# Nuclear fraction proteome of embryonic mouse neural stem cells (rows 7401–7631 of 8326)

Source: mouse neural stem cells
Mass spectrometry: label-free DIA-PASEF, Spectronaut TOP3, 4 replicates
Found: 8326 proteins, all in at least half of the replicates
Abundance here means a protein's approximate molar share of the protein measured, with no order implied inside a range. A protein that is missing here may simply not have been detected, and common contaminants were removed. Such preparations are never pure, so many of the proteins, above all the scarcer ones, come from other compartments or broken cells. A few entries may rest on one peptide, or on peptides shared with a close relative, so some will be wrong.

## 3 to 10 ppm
gene	description	annotated_in
Abca2	ATP-binding cassette sub-family A member 2	endosome membrane and lysosome
Abcd1	ATP-binding cassette sub-family D member 1	peroxisome and mitochondrion
Abitram	Protein Abitram	nucleus and cell projection
Ackr3	Atypical chemokine receptor 3	cell membrane and early endosome
Acvr2a	Activin receptor type-2A	cell membrane
Adam22	Disintegrin and metalloproteinase domain-containing protein 22	cell membrane and cell projection
Adgrl3	Adhesion G protein-coupled receptor L3	cell membrane and postsynaptic cell membrane
Afap1l1	Actin filament-associated protein 1-like 1	cytoplasm and cell projection
Aftph	Aftiphilin	cytoplasm and perinuclear region
Alas1	5-aminolevulinate synthase, non-specific, mitochondrial	mitochondrion
Amer1	APC membrane recruitment protein 1	cytoplasm and cell membrane
Anxa1	Annexin A1	nucleus and cytoplasm
Ap3s2	AP-3 complex subunit sigma-2	Golgi and cytoplasmic vesicle membrane
Ap5z1	AP-5 complex subunit zeta-1	cytoplasm and nucleus
Apip	Methylthioribulose-1-phosphate dehydratase	cytoplasm
Arel1	Apoptosis-resistant E3 ubiquitin protein ligase 1	
Arfgef2	Brefeldin A-inhibited guanine nucleotide-exchange protein 2	cytoplasm and membrane
Arhgap26	Rho GTPase-activating protein 26	cell junction and focal adhesion
Arid5b	AT-rich interactive domain-containing protein 5B	nucleus
Arih2	E3 ubiquitin-protein ligase ARIH2	nucleus and cytoplasm
As3mt	Arsenite methyltransferase	cytoplasm and cytosol
Asb6	Ankyrin repeat and SOCS box protein 6	cytoplasm
Bcl9	B-cell CLL/lymphoma 9 protein	nucleus
Bid	BH3-interacting domain death agonist	cytoplasm and mitochondrion
Bloc1s4	Biogenesis of lysosome-related organelles complex 1 subunit 4	cytoplasm
Bora	Protein aurora borealis	
Brsk1	Serine/threonine-protein kinase BRSK1	cytoplasm and nucleus
Btbd10	BTB/POZ domain-containing protein 10	nucleus and cytoplasm
Cacng7	Voltage-dependent calcium channel gamma-7 subunit	cell membrane
Camk1	Calcium/calmodulin-dependent protein kinase type 1	cytoplasm and nucleus
Camkk2	Calcium/calmodulin-dependent protein kinase kinase 2	nucleus and cytoplasm
Capg	Macrophage-capping protein	nucleus and cytoplasm
Cavin2	Caveolae-associated protein 2	cytoplasm and cytosol
Ccdc28b	Coiled-coil domain-containing protein 28B	cytoplasm and cytoskeleton
Ccdc77	Coiled-coil domain-containing protein 77	
Cchcr1	Coiled-coil alpha-helical rod protein 1	cytoplasm and nucleus
Ccpg1	Cell cycle progression protein 1	cytoplasmic granule membrane
Cdan1	Codanin-1	cytoplasm and nucleus
Cdh12	Cadherin-12	cell membrane
Cdkn1b	Cyclin-dependent kinase inhibitor 1B	nucleus and cytoplasm
Cep170b	Centrosomal protein of 170 kDa protein B	cytoplasm and cytoskeleton
Chst10	Carbohydrate sulfotransferase 10	Golgi
Clec16a	Protein CLEC16A	endosome membrane and lysosome
Clstn3	Calsyntenin-3	postsynaptic cell membrane and endoplasmic reticulum
Cmpk2	UMP-CMP kinase 2, mitochondrial	mitochondrion
Cnksr3	Connector enhancer of kinase suppressor of ras 3	cytoplasm and apical cell membrane
Col5a2	Collagen alpha-2(V) chain	secreted and extracellular space
Csad	Cysteine sulfinic acid decarboxylase	
Cspp1	Centrosome and spindle pole associated protein 1	cytoplasm and cytoskeleton
Ctcfl	Transcriptional repressor CTCFL	cytoplasm and nucleus
Ctnnal1	Alpha-catulin	cytoplasm and cytoskeleton
Cttnbp2	Cortactin-binding protein 2	cytoplasm and cell cortex
Cutc	Copper homeostasis protein cutC homolog	cytoplasm and nucleus
Cyb561d2	Transmembrane reductase CYB561D2	endoplasmic reticulum and cytoplasmic vesicle membrane
Cyb5r4	Cytochrome b5 reductase 4	endoplasmic reticulum
Cyria	CYFIP-related Rac1 interactor A	membrane
Dcn	Decorin	secreted and extracellular space
Depdc5	GATOR1 complex protein DEPDC5	lysosome and cytoplasm
Dgcr2	Integral membrane protein DGCR2/IDD	membrane
Dnaaf9	Dynein axonemal assembly factor 9	
Dph5	Diphthine methyl ester synthase	
Dpp6	A-type potassium channel modulatory protein DPP6	cell membrane
Dtnbp1	Dysbindin	cytoplasm and cytoplasmic vesicle membrane
Dzip1l	Cilium assembly protein DZIP1L	cytoplasm and cytoskeleton
Ebag9	Receptor-binding cancer antigen expressed on SiSo cells	Golgi
Eef1akmt2	EEF1A lysine methyltransferase 2	cytoplasm and nucleus
Efcab14	EF-hand calcium-binding domain-containing protein 14	
Egfr	Epidermal growth factor receptor	cell membrane and endoplasmic reticulum
Endod1	Endonuclease domain-containing 1 protein	secreted
Enox2	Ecto-NOX disulfide-thiol exchanger 2	cell membrane and secreted
Epn3	Epsin-3	cytoplasm and cell cortex
Etnk1	Ethanolamine kinase 1	cytoplasm
Fam110b	Protein FAM110B	cytoplasm and cytoskeleton
Fam168a	Protein FAM168A	
Fbh1	F-box DNA helicase 1	nucleus and chromosome
Fbxo42	F-box only protein 42	
Fcsk	L-fucose kinase	
Fsbp	Fibrinogen silencer-binding protein	nucleus
Gamt	Guanidinoacetate N-methyltransferase	cell projection and microvillus
Gcc1	GRIP and coiled-coil domain-containing protein 1	cytoplasm and Golgi
Ggct	Gamma-glutamylcyclotransferase	
Gid4	Glucose-induced degradation protein 4 homolog	
Gimap4	GTPase IMAP family member 4	cytoplasm and cytosol
Gnb1l	Guanine nucleotide-binding protein subunit beta-like protein 1	cytoplasm and nucleus
Gnpda2	Glucosamine-6-phosphate deaminase 2	cytoplasm
Gpc3	Glypican-3	cell membrane
Gstz1	Maleylacetoacetate isomerase	cytoplasm
H2-K1	H-2 class I histocompatibility antigen, K-B alpha chain	membrane
Hdac7	Histone deacetylase 7	nucleus and cytoplasm
Herc4	Probable E3 ubiquitin-protein ligase HERC4	cytoplasm and cytosol
Igsf9b	Protein turtle homolog B	cell membrane and postsynaptic cell membrane
Ikbkg	NF-kappa-B essential modulator	cytoplasm and nucleus
Il6st	Interleukin-6 receptor subunit beta	cell membrane
Inpp1	Inositol polyphosphate 1-phosphatase	
Ipmk	Inositol polyphosphate multikinase	nucleus
Kel	Kell blood group glycoprotein homolog	cell membrane
Kif1c	Kinesin-like protein KIF1C	cytoplasm and cytoskeleton
Klf10	Krueppel-like factor 10	nucleus
Klhdc10	Kelch domain-containing protein 10	nucleus and cytoplasm
Kptn	KICSTOR complex protein kaptin	lysosome and cell projection
Kyat1	Kynurenine--oxoglutarate transaminase 1	cytoplasm and cytosol
Leprot	Leptin receptor gene-related protein	Golgi and endosome membrane
Lrfn1	Leucine-rich repeat and fibronectin type III domain-containing protein 1	membrane and synapse
Lyrm7	Complex III assembly factor LYRM7	mitochondrion
Lzts2	Leucine zipper putative tumor suppressor 2	cytoplasm and cytoskeleton
Maf1	Repressor of RNA polymerase III transcription MAF1 homolog	nucleus and cytoplasm
Mamld1	Mastermind-like domain-containing protein 1	nucleus
Manba	Beta-mannosidase	lysosome
Mast4	Microtubule-associated serine/threonine-protein kinase 4	cytoplasm
Memo1	Protein MEMO1	
Mettl21A	Protein N-lysine methyltransferase METTL21A	cytoplasm
Mfap4	Microfibril-associated glycoprotein 4	secreted and extracellular space
Mospd3	Motile sperm domain-containing protein 3	membrane
Mthfr	Methylenetetrahydrofolate reductase (NADPH)	
Naa11	N-alpha-acetyltransferase 11	cytoplasm and nucleus
Naca	Nascent polypeptide-associated complex subunit alpha, muscle-specific form	cytoplasm and nucleus
Nagpa	N-acetylglucosamine-1-phosphodiester alpha-N-acetylglucosaminidase	Golgi
Ncoa7	Nuclear receptor coactivator 7	nucleus
Nfkbib	NF-kappa-B inhibitor beta	cytoplasm and nucleus
Nfkbil1	NF-kappa-B inhibitor-like protein 1	nucleus
Nhlrc2	NHL repeat-containing protein 2	cytoplasm and cytosol
Nlk	Serine/threonine-protein kinase NLK	nucleus and cytoplasm
Nog	Noggin	secreted
Ntan1	Protein N-terminal asparagine amidohydrolase	cytoplasm
Nudt9	ADP-ribose pyrophosphatase, mitochondrial	mitochondrion
Ovca2	Esterase OVCA2	
Oxsm	3-oxoacyl-[acyl-carrier-protein] synthase, mitochondrial	mitochondrion
Palb2	Partner and localizer of BRCA2	nucleus
Parp12	Protein mono-ADP-ribosyltransferase PARP12	nucleus and Golgi
Pbxip1	Pre-B-cell leukemia transcription factor-interacting protein 1	cytoplasm and cytoskeleton
Pcmtd2	Protein-L-isoaspartate O-methyltransferase domain-containing protein 2	cytoplasm
Pdcd2l	Programmed cell death protein 2-like	
Pdik1l	Serine/threonine-protein kinase PDIK1L	nucleus
Pex7	Peroxisomal targeting signal 2 receptor	cytoplasm and cytosol
Phyhipl	Phytanoyl-CoA hydroxylase-interacting protein-like	
Pi4k2b	Phosphatidylinositol 4-kinase type 2-beta	cytoplasm and cytosol
Pik3r2	Phosphatidylinositol 3-kinase regulatory subunit beta	
Pja2	E3 ubiquitin-protein ligase Praja-2	cytoplasm and cell membrane
Plag1	Zinc finger protein PLAG1	nucleus
Plch2	1-phosphatidylinositol 4,5-bisphosphate phosphodiesterase eta-2	cytoplasm and cell membrane
Plekha8	Pleckstrin homology domain-containing family A member 8	Golgi and membrane
Pnpla2	Patatin-like phospholipase domain-containing protein 2	lipid droplet and cell membrane
Polr2m	DNA-directed RNA polymerase II subunit GRINL1A	nucleus
Pou3f1	POU domain, class 3, transcription factor 1	nucleus
Ppp1r11	E3 ubiquitin-protein ligase PPP1R11	
Prag1	Inactive tyrosine-protein kinase PRAG1	cytoplasm and nucleus
Prmt6	Protein arginine N-methyltransferase 6	nucleus
Prrg3	Transmembrane gamma-carboxyglutamic acid protein 3	membrane
Psmg3	Proteasome assembly chaperone 3	
Q3TTL0	Uncharacterized protein C3orf38 homolog	
Q3UJC8	Uncharacterized protein C5orf34 homolog	
Q8R3C1	Uncharacterized protein C2orf42 homolog	
Rab40c	Ras-related protein Rab-40C	cell membrane and cytoplasm
Ranbp17	Ran-binding protein 17	cytoplasm and nucleus
Rassf8	Ras association domain-containing protein 8	
Rbfa	Putative ribosome-binding factor A, mitochondrial	mitochondrion
Rbpms	RNA-binding protein with multiple splicing	nucleus and cytoplasm
Recql4	ATP-dependent DNA helicase Q4	cytoplasm and nucleus
Rin3	Ras and Rab interactor 3	cytoplasm and cytoplasmic vesicle
Riok3	Serine/threonine-protein kinase RIO3	cytoplasm
Ripk2	Receptor-interacting serine/threonine-protein kinase 2	cytoplasm and cell membrane
Rnf157	E3 ubiquitin ligase Rnf157	cytoplasm
Rnf216	E3 ubiquitin-protein ligase RNF216	cytoplasm and cytoplasmic vesicle
Rundc1	RUN domain-containing protein 1	
Rundc3a	RUN domain-containing protein 3A	
S100a13	Protein S100-A13	cytoplasm and secreted
Sanbr	SANT and BTB domain regulator of class switch recombination	
Sclt1	Sodium channel and clathrin linker 1	cytoplasm and cytoskeleton
Sh3bgrl2	SH3 domain-binding glutamic acid-rich-like protein 2	nucleus
Shb	SH2 domain-containing adapter protein B	cytoplasm and cell membrane
Shcbp1	SHC SH2 domain-binding protein 1	midbody and cytoplasm
Shkbp1	SH3KBP1-binding protein 1	lysosome
Shroom4	Protein Shroom4	cytoplasm and cytoskeleton
Slc12a6	Solute carrier family 12 member 6	cell membrane and basolateral cell membrane
Slc1a2	Excitatory amino acid transporter 2	cell membrane
Slc25a16	Solute carrier family 25 member 16	mitochondrion
Slc27a2	Long-chain fatty acid transport protein 2	endoplasmic reticulum and peroxisome
Slc2a13	Proton myo-inositol cotransporter	cell membrane
Slc38a9	Neutral amino acid transporter 9	lysosome and late endosome membrane
Smcr8	Guanine nucleotide exchange protein SMCR8	cytoplasm and nucleus
Snap25	Synaptosomal-associated protein 25	cytoplasm and perinuclear region
Snx14	Sorting nexin-14	lysosome and late endosome membrane
Sord	Sorbitol dehydrogenase	mitochondrion and cell projection
Spg11	Spatacsin	cytoplasm and cytosol
Sppl3	Signal peptide peptidase-like 3	endoplasmic reticulum and Golgi
Srek1ip1	Protein SREK1IP1	
Ss18l1	Calcium-responsive transactivator	nucleus and chromosome
St7l	Suppressor of tumorigenicity 7 protein-like	membrane
Stk26	Serine/threonine-protein kinase 26	cytoplasm and Golgi
Sts	Steryl-sulfatase	microsome membrane and endoplasmic reticulum
Styxl2	Serine/threonine/tyrosine-interacting-like protein 2	cytoplasm and myofibril
Suco	SUN domain-containing ossification factor	rough endoplasmic reticulum membrane
Sv2a	Synaptic vesicle glycoprotein 2A	presynapse and cytoplasmic vesicle
Syde1	Rho GTPase-activating protein SYDE1	
Sys1	Protein SYS1 homolog	Golgi
Tbc1d9b	TBC1 domain family member 9B	membrane
Tecpr1	Tectonin beta-propeller repeat-containing protein 1	cytoplasmic vesicle and autophagosome membrane
Tenm2	Teneurin-2	cell membrane and presynaptic cell membrane
Tgfbrap1	Transforming growth factor-beta receptor-associated protein 1	cytoplasm and early endosome
Tgm2	Protein-glutamine gamma-glutamyltransferase 2	cytoplasm and cytosol
Thsd1	Thrombospondin type-1 domain-containing protein 1	endosome membrane and cell junction
Tigar	Fructose-2,6-bisphosphatase TIGAR	cytoplasm and nucleus
Tkfc	Triokinase/FMN cyclase	
Tmem163	Transmembrane protein 163	cytoplasmic vesicle and secretory vesicle
Tmem68	DGAT1/2-independent enzyme synthesizing storage lipids	endoplasmic reticulum
Tmlhe	Trimethyllysine dioxygenase, mitochondrial	mitochondrion
Tnfrsf22	Tumor necrosis factor receptor superfamily member 22	cell membrane and secreted
Tpmt	Thiopurine S-methyltransferase	cytoplasm
Traf7	E3 ubiquitin-protein ligase TRAF7	cytoplasmic vesicle and cytoplasm
Trim37	E3 ubiquitin-protein ligase TRIM37	chromosome and cytoplasm
Trnau1ap	tRNA selenocysteine 1-associated protein 1	nucleus and cytoplasm
Ttc33	Tetratricopeptide repeat protein 33	
Ttll4	Tubulin monoglutamylase TTLL4	cytoplasm and cell projection
Tulp4	Tubby-related protein 4	cytoplasm
Uap1l1	UDP-N-acetylhexosamine pyrophosphorylase-like protein 1	
Ubr2	E3 ubiquitin-protein ligase UBR2	nucleus and chromosome
Usp12	Ubiquitin carboxyl-terminal hydrolase 12	nucleus and cytoplasm
Usp20	Ubiquitin carboxyl-terminal hydrolase 20	cytoplasm and endoplasmic reticulum
Vps37c	Vacuolar protein sorting-associated protein 37C	late endosome membrane
Vwf	von Willebrand factor	secreted and extracellular space
Wipi2	WD repeat domain phosphoinositide-interacting protein 2	preautophagosomal structure membrane
Zbtb20	Zinc finger and BTB domain-containing protein 20	nucleus
Zfp69	Zinc finger protein 69	nucleus
Zfyve19	Abscission/NoCut checkpoint regulator	cytoplasm and cytoskeleton
Zfyve26	Zinc finger FYVE domain-containing protein 26	cytoplasm and cytoskeleton
Zgrf1	5'-3' DNA helicase ZGRF1	nucleus
Zmiz2	Zinc finger MIZ domain-containing protein 2	nucleus
Znf329	Zinc finger protein 329	nucleus
Znf431	Zinc finger protein 431	nucleus
Znf467	Zinc finger protein 467	nucleus
Zwilch	Protein zwilch homolog	chromosome and centromere